== Gramd1b, GRAM domain containing 1B, Rattus norvegicus ==

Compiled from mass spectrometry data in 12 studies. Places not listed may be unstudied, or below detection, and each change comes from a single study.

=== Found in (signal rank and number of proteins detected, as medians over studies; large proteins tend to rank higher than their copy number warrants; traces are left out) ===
- INS-1E cells  no. 2900 of 10000 (1 study)
- frontal cortex  no. 2800 of 5800 (2 studies, 2200 to 3300)
- kidney  no. 3300 of 7300 (3 studies, 3300 to 4300)
- hippocampus  no. 3700 of 8000 (3 studies, 2600 to 4500)
- nucleus accumbens  no. 3100 of 4600 (1 study)
- spinal cord  no. 4800 of 7100 (1 study)

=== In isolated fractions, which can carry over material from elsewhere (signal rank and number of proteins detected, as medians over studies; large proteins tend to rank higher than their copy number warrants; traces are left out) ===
- INS-1E cells, membranes  no. 1500 of 9300 (1 study)
- INS-1E cells, nucleus  no. 1700 of 9300 (1 study)
- frontal cortex, synaptosomes  no. 1800 of 6700 (1 study)

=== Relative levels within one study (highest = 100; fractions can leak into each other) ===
- fractions of INS-1E cells: nucleus 100, membranes 86, whole 36

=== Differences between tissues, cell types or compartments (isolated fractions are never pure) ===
- Rattus norvegicus INS-1E cells | membrane fraction vs total lysate | 1.9x higher (n=3)
- Rattus norvegicus INS-1E cells | nucleus vs total lysate | 2.4x higher (n=3)

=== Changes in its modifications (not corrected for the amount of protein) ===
- S157 phosphorylation (D3ZYJ5): kidney of Wistar rats | cyclosporine A (3 days) vs saline vehicle | 6.4x higher (n=4)